# Glucan-producing versus non-producing engineered Saccharomyces cerevisiae strains in galactose medium

Strain 29 expresses the Arabidopsis starch-synthesis machinery (starch synthases, branching enzymes and isoamylase) together with a deregulated E. coli ADP-glucose pyrophosphorylase (glgC), and accumulates insoluble starch-like glucans. Strain 48A is a related engineered strain that makes no glucans. Both were grown for 3 hours in galactose medium to induce the transgenes, and whole-cell proteomes were compared to see how glucan production affects the host.

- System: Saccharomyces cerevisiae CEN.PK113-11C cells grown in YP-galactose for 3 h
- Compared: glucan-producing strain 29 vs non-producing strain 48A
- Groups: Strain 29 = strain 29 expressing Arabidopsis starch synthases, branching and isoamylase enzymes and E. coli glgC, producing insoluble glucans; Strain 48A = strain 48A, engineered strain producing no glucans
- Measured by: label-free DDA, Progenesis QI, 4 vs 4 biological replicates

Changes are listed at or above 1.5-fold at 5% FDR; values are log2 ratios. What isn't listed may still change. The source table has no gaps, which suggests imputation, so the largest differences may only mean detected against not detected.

Of 2786 proteins tested, 39 were higher and 8 lower in “Strain 29” than in “Strain 48A”.

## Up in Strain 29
- CENPK1137D_906 | +3.8, 4/4 agree
- CENPK1137D_3810 | +3.2, 4/4 agree
- CENPK1137D_4363 | +2.9, 4/4 agree
- CENPK1137D_1521 | +2.4, 4/4 agree
- CENPK1137D_4639 | +2.0, 4/4 agree
- CENPK1137D_1611 | +1.8, 4/4 agree
- CENPK1137D_1051 | +1.5, 4/4 agree
- CENPK1137D_4732 | +1.4, 4/4 agree
- CENPK1137D_4633 | +1.4, 4/4 agree
- CENPK1137D_3054 | +1.4, 4/4 agree
- CENPK1137D_362 | +1.3, 4/4 agree
- CENPK1137D_1200 | +1.3, 4/4 agree
- CENPK1137D_1163 | +1.2, 4/4 agree
- CENPK1137D_2980 | +1.2, 4/4 agree
- CENPK1137D_3397 | +1.1, 4/4 agree
- CENPK1137D_3310 | +1.1, 4/4 agree
- CENPK1137D_3011 | +1.1, 4/4 agree
- CENPK1137D_3804 | +1.0, 4/4 agree
- CENPK1137D_2931 | +1.0, 4/4 agree
- CENPK1137D_4714 | +1.0, 4/4 agree
- CENPK1137D_3305 | +0.9, 4/4 agree
- CENPK1137D_1528 | +0.9, 4/4 agree
- CENPK1137D_3153 | +0.9, 4/4 agree
- CENPK1137D_5429 | +0.9, 4/4 agree
- CENPK1137D_5242 | +0.9, 4/4 agree
- CENPK1137D_746 | +0.8, 4/4 agree
- CENPK1137D_1366 | +0.8, 4/4 agree
- CENPK1137D_2490 | +0.8, 4/4 agree
- MET3 | +0.8, 4/4 agree
- CENPK1137D_3805 | +0.8, 4/4 agree
- CENPK1137D_5006 | +0.8, 4/4 agree
- CENPK1137D_4855 | +0.7, 4/4 agree
- CENPK1137D_3279 | +0.7, 4/4 agree
- CENPK1137D_5141 | +0.7, 4/4 agree
- CENPK1137D_3456 | +0.7, 4/4 agree
- CENPK1137D_2192 | +0.7, 4/4 agree
- CENPK1137D_5368 | +0.7, 4/4 agree
- CENPK1137D_1009 | +0.6, 4/4 agree
- CENPK1137D_965 | +0.6, 4/4 agree

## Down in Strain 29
- CENPK1137D_1055 | -1.5, 4/4 agree
- CENPK1137D_86 | -1.3, 4/4 agree
- CENPK1137D_3141 | -1.2, 4/4 agree
- CENPK1137D_4483 | -1.0, 4/4 agree
- CENPK1137D_2802 | -0.9, 4/4 agree
- CENPK1137D_1970 | -0.7, 4/4 agree
- CENPK1137D_3968 | -0.6, 4/4 agree
- CENPK1137D_4291 | -0.6, 4/4 agree

An autophagy-related protein (Atg8) is about 2.7-fold higher in the glucan producer, hinting that autophagy may help clear cytosolic glucans, and several glucose-repressed or stress-associated proteins such as catalase, Jen1, fructose-1,6-bisphosphatase and Stl1 are also up. Each group is a single engineered line, so some strong, strain-specific differences such as the cell-wall protein Cwp1 may reflect clonal variation rather than glucan synthesis.